Cavia porcellus ILF3 Uncharacterized protein

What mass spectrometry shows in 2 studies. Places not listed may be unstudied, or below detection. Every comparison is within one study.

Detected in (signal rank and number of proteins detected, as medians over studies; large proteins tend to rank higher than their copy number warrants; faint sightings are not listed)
retina [rank 150 of 6600 (1 study)]
choroid [rank 270 of 6700 (1 study)]
sclera [rank 300 of 6100 (1 study)]

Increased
left ventricle free wall of guinea pig hearts | aortic constriction plus isoproterenol heart failure vs sham control | 1.3x (n=4)